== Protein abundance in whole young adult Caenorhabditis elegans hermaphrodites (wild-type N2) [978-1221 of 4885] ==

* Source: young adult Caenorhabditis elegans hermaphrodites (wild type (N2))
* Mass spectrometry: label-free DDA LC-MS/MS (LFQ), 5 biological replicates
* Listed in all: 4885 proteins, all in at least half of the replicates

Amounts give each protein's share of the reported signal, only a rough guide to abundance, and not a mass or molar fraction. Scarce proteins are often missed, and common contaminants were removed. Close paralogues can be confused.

ubc-9 (SUMO-conjugating enzyme UBC9): 0.016%; pfkb-1.1 (6PF2K domain-containing protein): 0.015%; fars-3 (Phenylalanine--tRNA ligase beta subunit): 0.015%; CELE_F48E8.3 (FAD_binding_2 domain-containing protein): 0.015%; asb-1 (ATP synthase F(0) complex subunit B1, mitochondrial): 0.015%; rpoa-2 (DNA-directed RNA polymerase I subunit RPA2 homolog): 0.015%; immt-2 (MICOS complex subunit MIC60-2): 0.015%; let-92 (Serine/threonine-protein phosphatase 2A catalytic subunit): 0.015%; pqn-22 (ZM domain-containing protein): 0.015%; tba-1 (Tubulin alpha chain): 0.015%; wdr-4 (tRNA (guanine-N(7)-)-methyltransferase non-catalytic subunit): 0.015%; tac-1 (Transforming acid coiled-coil-containing protein 1): 0.015%; fln-2 (FiLamiN (Actin binding protein) homolog): 0.015%; snr-4 (Probable small nuclear ribonucleoprotein Sm D2): 0.015%; cee-1 (Conserved Edge Expressed protein): 0.015%; slc-25a10 (Mitochondrial dicarboxylate carrier): 0.015%; lsm-3 (U6 snRNA-associated Sm-like protein LSm3): 0.015%; umps-1 (Uridine 5'-monophosphate synthase): 0.015%; eif-3.I (Eukaryotic translation initiation factor 3 subunit I): 0.015%; CELE_R53.5 (Peroxiredoxin-like 2A): 0.015%; hxk-3 (Phosphotransferase (EC 2.7.1.-)): 0.015%; C51E3.9 (Methyltransf_11 domain-containing protein): 0.015%; dnc-1 (CAP-Gly domain-containing protein): 0.015%.
hxk-2 (Phosphotransferase (EC 2.7.1.-)): 0.015%; hex-1 (Beta-hexosaminidase A): 0.015%; emb-5 (Suppressor of Ty 6 homolog): 0.015%; fars-1 (AA_TRNA_LIGASE_II domain-containing protein): 0.015%; arx-7 (Actin-related protein 2/3 complex subunit 5): 0.015%; arx-4 (Probable actin-related protein 2/3 complex subunit 2): 0.015%; ost-1 (SPARC): 0.015%; cyn-1 (Peptidyl-prolyl cis-trans isomerase 1): 0.015%; nst-1 (Guanine nucleotide-binding protein-like 3 homolog): 0.015%; lrp-1 (Low-density lipoprotein receptor-related protein): 0.015%; C29F5.1 (START domain-containing protein): 0.015%; cpn-1 (CPN-1 (Calponin-homology (CH) domain-containing protein)): 0.015%; CELE_F58B4.5 (CHK domain-containing protein): 0.015%; sftb-1 (SF3b1 domain-containing protein): 0.015%; gsk-3 (Glycogen synthase kinase-3): 0.015%; rpn-11 (26S proteasome non-ATPase regulatory subunit 14): 0.015%; swsn-1 (SANT domain-containing protein): 0.015%; alp-1 (ALP/Enigma encoding): 0.015%; B0495.7 (Putative endoplasmic reticulum metallopeptidase 1-A): 0.015%; mce-1 (Mitochondrial methylmalonyl-CoA epimerase (VOC domain-containing protein)): 0.015%; ZK686.2 (Putative ATP-dependent RNA helicase ZK686.2): 0.015%; rnp-4 (RNA-binding protein rnp-4): 0.015%; ccg-1 (Conserved Cysteine/Glycine domain protein): 0.015%.
C49C3.4 (EGF-like domain-containing protein): 0.015%; gst-42 (Probable maleylacetoacetate isomerase): 0.015%; gst-6 (Probable glutathione S-transferase 6): 0.015%; cyp-35c1 (CYtochrome P450 family): 0.015%; cytb-5.1 (Cytochrome b5 heme-binding domain-containing protein): 0.015%; CELE_F59B1.2 (Secreted protein): 0.015%; CELE_T01D3.6 (IgGFc-binding protein-like): 0.015%; map-1 (Methionine aminopeptidase (EC 3.4.11.18)): 0.015%; CELE_F42C5.9 (PH domain-containing protein): 0.015%; F40A3.3 (Phosphatidylethanolamine-binding protein homolog F40A3.3): 0.015%; rpa-1 (Probable replication factor A 73 kDa subunit): 0.015%; CELE_Y32F6A.5 (Retinoid-inducible serine carboxypeptidase): 0.014%; CELE_ZK1321.4 (PDZ domain-containing protein): 0.014%; alg-1 (Protein argonaute): 0.014%; vpr-1 (Major sperm protein): 0.014%; ttr-18 (TransThyretin-Related family domain): 0.014%; CELE_Y53G8AR.9 (C3H1-type domain-containing protein): 0.014%; mlp-1 (LIM zinc-binding domain-containing protein): 0.014%; rnr-1 (Ribonucleoside-diphosphate reductase large subunit): 0.014%; spp-5 (Saposin B-type domain-containing protein): 0.014%; CELE_ZK1307.8 (Glucosidase 2 subunit beta): 0.014%; set-18 (Histone-lysine N-methyltransferase set-18): 0.014%; cas-1 (Adenylyl cyclase-associated protein): 0.014%.
ubxn-1 (UBX domain-containing protein 1): 0.014%; atgp-1 (Aamy domain-containing protein): 0.014%; mrps-22 (Mitochondrial Ribosomal Protein, Small): 0.014%; rps-27A (Ubiquitin-like protein 1-ribosomal protein eS31 fusion protein): 0.014%; letm-1 (LETM1 (Leucine zipper, EF-hand, TransMembrane mitochondrial protein) homolog): 0.014%; pat-3 (Integrin beta pat-3): 0.014%; CELE_Y55F3AM.13 (FH2 domain-containing protein): 0.014%; CELE_Y71F9AL.9 (CUE domain-containing protein): 0.014%; rpl-39 (Large ribosomal subunit protein eL39): 0.014%; dhs-9 (DeHydrogenases, Short chain): 0.014%; ZK673.2 (Probable adenylate kinase isoenzyme ZK673.2): 0.014%; CELE_T28C6.7 (Kinesin motor domain-containing protein): 0.014%; hsp-12.2 (Heat shock protein Hsp-12.2): 0.014%; cyp-35a2 (CYtochrome P450 family): 0.014%; gcs-1 (Glutamate--cysteine ligase): 0.014%; spt-5 (Transcription elongation factor SPT5): 0.014%; CELE_Y63D3A.7 (L51_S25_CI-B8 domain-containing protein): 0.014%; C01F1.3 (NAD(P)-bd_dom domain-containing protein): 0.014%; CELE_H34C03.2 (Ubiquitin carboxyl-terminal hydrolase (EC 3.4.19.12)): 0.014%; CELE_T28H10.3 (legumain): 0.014%; aman-1 (Alpha-mannosidase (EC 3.2.1.-)): 0.014%; rga-6 (Rho-GAP domain-containing protein): 0.014%; lpd-5 (LiPid Depleted): 0.014%.
npp-20 (Protein SEC13 homolog): 0.014%; klp-12 (Kinesin-like protein klp-12): 0.014%; tram-1 (Translocating chain-associated membrane protein): 0.014%; clec-50 (C-type LECtin): 0.014%; gst-20 (Glutathione S-Transferase): 0.014%; B0395.3 (Carn_acyltransf domain-containing protein): 0.014%; hipr-1 (Huntington interacting protein related 1): 0.014%; lonp-1 (Lon protease homolog, mitochondrial): 0.014%; snx-6 (PX domain-containing protein): 0.014%; cyn-6 (Peptidyl-prolyl cis-trans isomerase 6): 0.013%; his-74 (Histone H3.3-like type 2): 0.013%; CELE_F38A1.8 (SRP54 domain-containing protein): 0.013%; lec-8 (Probable galaptin lec-8): 0.013%; clk-1 (NADPH-dependent 3-demethoxyubiquinone 3-hydroxylase, mitochondrial): 0.013%; acox-3 (Acyl-coenzyme A oxidase acox-3): 0.013%; mca-2 (Calcium-transporting ATPase (EC 7.2.2.10)): 0.013%; cor-1 (Coronin-like protein cor-1): 0.013%; G5EEK2: 0.013%; mrpl-17 (Mitochondrial Ribosomal Protein, Large): 0.013%; sfxn-1.5 (Sidoreflexin): 0.013%; ruvb-1 (RuvB-like 1): 0.013%; sax-7 (Fibronectin type-III domain-containing protein): 0.013%; F33H2.3 (Acidic leucine-rich nuclear phosphoprotein 32-related protein 1): 0.013%.
gfat-1 (Glutamine-Fructose 6-phosphate AminoTransferase homolog): 0.013%; CELE_T02D1.8 (DUF4440 domain-containing protein): 0.013%; C16A3.5 (NADH dehydrogenase [ubiquinone] 1 beta subcomplex subunit 9): 0.013%; ZK1307.1 (Uncharacterized protein ZK1307.1): 0.013%; bckd-1b (Transket_pyr domain-containing protein): 0.013%; pmt-1 (Phosphoethanolamine N-methyltransferase 1): 0.013%; unc-32 (V-type proton ATPase 116 kDa subunit a 1): 0.013%; C18E9.4 (NADH dehydrogenase [ubiquinone] 1 beta subcomplex subunit 3): 0.013%; F09E5.8 (Pyridoxal phosphate homeostasis protein): 0.013%; chch-3 (MICOS complex subunit MIC19): 0.013%; CELE_F10D11.6 (BPI2 domain-containing protein): 0.013%; pcp-5 (Prolyl carboxy peptidase like protein 5): 0.013%; bbln-1 (Bublin coiled-coil protein): 0.013%; gcp-2.1 (Glutamate carboxypeptidase 2 homolog): 0.013%; klc-2 (Kinesin light chain): 0.013%; apa-2 (AP-2 complex subunit alpha): 0.013%; tmed-4 (GOLD domain-containing protein): 0.013%; rrp-1 (Ribosomal RNA processing protein 1 homolog): 0.013%; CELE_F44E5.4 (Heat Shock Protein): 0.013%; aagr-1 (P-type domain-containing protein): 0.013%; CELE_R08E5.3 (Methyltranfer_dom domain-containing protein): 0.013%; pfn-3 (Profilin-3): 0.013%; pho-1 (Intestinal acid phosphatase): 0.013%.
acs-13 (AMP-binding domain-containing protein): 0.013%; upp-1 (Uridine and thymidine phosphorylase): 0.013%; rps-21 (Small ribosomal subunit protein eS21): 0.013%; CELE_F55F10.1 (VWFA domain-containing protein): 0.013%; dhs-3 (Protein dhs-3): 0.013%; sqv-4 (UDP-glucose 6-dehydrogenase): 0.013%; arrd-25 (Arrestin_C domain-containing protein): 0.013%; dyci-1 (WD_REPEATS_REGION domain-containing protein): 0.013%; mmaa-1 (Methylmalonic aciduria type A homolog, mitochondrial): 0.013%; mcm-4 (DNA replication licensing factor mcm-4): 0.013%; pab-2 (Polyadenylate-binding protein (PABP)): 0.013%; alh-5 (Aldehyde dehydrogenase): 0.013%; CELE_T03D8.6 (Gamma-glutamyltransferase): 0.013%; hgrs-1 (Hepatocyte Growth factor-Regulated TK Substrate (HRS) family): 0.013%; C02B10.3 (EGF-like domain-containing protein C02B10.3): 0.013%; ero-1 (Endoplasmic reticulum oxidoreductin-1): 0.013%; fat-2 (Delta(12) fatty acid desaturase fat-2): 0.013%; pcbd-1 (Putative pterin-4-alpha-carbinolamine dehydratase): 0.013%; xpo-2 (Importin N-terminal domain-containing protein): 0.013%; sqt-1 (Cuticle collagen sqt-1): 0.013%; let-721 (Electron transfer flavoprotein-ubiquinone oxidoreductase, mitochondrial): 0.012%; npp-10 (Nuclear pore complex protein Nup98-Nup96): 0.012%; ndub-7 (NADH dehydrogenase [ubiquinone] 1 beta subcomplex subunit 7): 0.012%.
CELE_R186.3 (ADP-ribosylation factor-related protein 1): 0.012%; lin-53 (Probable histone-binding protein lin-53): 0.012%; hil-4 (Histone H1.4): 0.012%; pfd-3 (Probable prefoldin subunit 3): 0.012%; rrsr-1 (Ribosome biogenesis regulatory protein homolog): 0.012%; sur-6 (Serine/threonine-protein phosphatase 2A regulatory subunit sur-6): 0.012%; ptr-23 (SSD domain-containing protein): 0.012%; marb-1 (Isochorismatase domain-containing protein): 0.012%; acin-1 (ACINus (Mammalian Apoptotic Chromatin condensation Inducer in the Nucleus) homolog): 0.012%; cbs-1 (Cystathionine beta-synthase cbs-1): 0.012%; CELE_T05H10.1 (USP domain-containing protein): 0.012%; W03F9.1 (Zinc finger protein ZPR1 homolog): 0.012%; ptrn-1 (Patronin (microtubule-binding protein) homolog): 0.012%; CELE_K02F3.9 (DUF148 domain-containing protein): 0.012%; lim-9 (LIM domain family): 0.012%; sur-5 (Acetoacetyl-CoA synthetase): 0.012%; CELE_T27E9.2 (Cytochrome b-c1 complex subunit 6): 0.012%; dap-3 (Mammalian cell Death Associated Protein related): 0.012%; del-6 (DEgenerin Like): 0.012%; ndua-12 (Probable NADH dehydrogenase [ubiquinone] 1 alpha subcomplex subunit 12): 0.012%; cox-6A (Cytochrome c oxidase subunit 6A, mitochondrial): 0.012%; ima-3 (Importin subunit alpha-3): 0.012%; chdp-1 (Calponin homology domain-containing protein): 0.012%.
nuo-6 (NADH Ubiquinone Oxidoreductase): 0.012%; zyg-9 (Zygote defective protein 9): 0.012%; C36A4.4 (Probable UDP-N-acetylglucosamine pyrophosphorylase): 0.012%; pbs-1 (Proteasome subunit beta (EC 3.4.25.1)): 0.012%; erp-44.1 (Thioredoxin domain-containing protein): 0.012%; dnj-29 (J domain-containing protein): 0.012%; maoc-1 (MAO-C-like dehydratase domain): 0.012%; tcer-1 (WW domain-containing protein): 0.012%; far-7 (Fatty Acid/Retinol binding protein): 0.012%; hum-4 (Heavy chain, Unconventional Myosin): 0.012%; CELE_ZC247.1 (63 kDa sperm flagellar membrane protein): 0.012%; mrps-15 (Small ribosomal subunit protein uS15m): 0.012%; cth-2 (Putative cystathionine gamma-lyase 2): 0.012%; acs-17 (Fatty Acid CoA Synthetase family): 0.012%; sds-22 (Protein phosphatase 1 regulatory subunit SDS22 homolog): 0.012%; pud-3 (5C820 (PUD1_2 domain-containing protein)): 0.012%; pfd-5 (Probable prefoldin subunit 5): 0.012%; cdr-4 (CaDmium Responsive (Cadmium-inducible lysosomal protein CDR-4)): 0.012%; cey-2 (CSD_1 domain-containing protein): 0.012%; isw-1 (Chromatin-remodeling complex ATPase chain isw-1): 0.012%; CELE_R05H5.3 (Thioredoxin domain-containing protein): 0.012%; tmed-3 (GOLD domain-containing protein): 0.012%; rsu-1 (Ras SUppressor homolog): 0.012%.
nifk-1 (RRM domain-containing protein): 0.012%; ubql-1 (Ubiquilin): 0.012%; guk-1 (Guanylate kinase-like domain-containing protein): 0.012%; endu-2 (ENDonuclease, poly(U) specific): 0.011%; mrps-9 (Small ribosomal subunit protein uS9m): 0.011%; CELE_R09H10.5 (EGF-like domain-containing protein): 0.011%; ges-1 (Gut esterase 1): 0.011%; ccdc-47 (CCDC (Human Coiled Coil Domain Containing) homolog): 0.011%; gss-1 (Glutathione synthetase (GSH-S) (EC 6.3.2.3)): 0.011%; CELE_T23E7.2 (Aggrecan core protein): 0.011%; arx-1 (Actin-related protein 3): 0.011%; ldp-1 (Lipid droplet localized protein): 0.011%; mvk-1 (MeValonate Kinase): 0.011%; Y45G12B.3 (L-2-hydroxyglutarate dehydrogenase, mitochondrial): 0.011%; CELE_F49D11.10 (WD_REPEATS_REGION domain-containing protein): 0.011%; CELE_E04F6.9 (Periplasmic protein): 0.011%; CELE_Y38F2AR.12 (Hydantoinase_B domain-containing protein): 0.011%; noah-2 (NOmpA Homolog (Drosophila nompA: no mechanoreceptor potential A)): 0.011%; cnb-1 (Protein phosphatase 2B regulatory subunit cnb-1): 0.011%; kgb-1 (GLH-binding kinase 1): 0.011%; nduo-1 (NADH-ubiquinone oxidoreductase chain 1): 0.011%; C14H10.3 (Pyridoxal-dependent decarboxylase domain-containing protein 1): 0.011%; nath-10 (RNA cytidine acetyltransferase): 0.011%.
Y53F4B.39 (Beta-lactamase-like protein 2 homolog): 0.011%; snx-1 (PX domain-containing protein): 0.011%; sel-9 (Suppressor/enhancer of lin-12 protein 9): 0.011%; eat-3 (Dynamin-type G domain-containing protein): 0.011%; ttr-14 (TransThyretin-Related family domain): 0.011%; P34546: 0.011%; let-418 (Protein let-418): 0.011%; tomm-40 (Mitochondrial import receptor subunit TOM40 homolog): 0.011%; stt-3 (Dolichyl-diphosphooligosaccharide--protein glycosyltransferase subunit stt-3): 0.011%; CELE_Y54H5A.1 (WD_REPEATS_REGION domain-containing protein): 0.011%; fmo-2 (Dimethylaniline monooxygenase): 0.011%; did-2 (Doa4-Independent Degradation, homologous to yeast Did2): 0.011%; W09H1.5 (Enoyl-[acyl-carrier-protein] reductase, mitochondrial): 0.011%; teg-4 (CPSF_A domain-containing protein): 0.011%.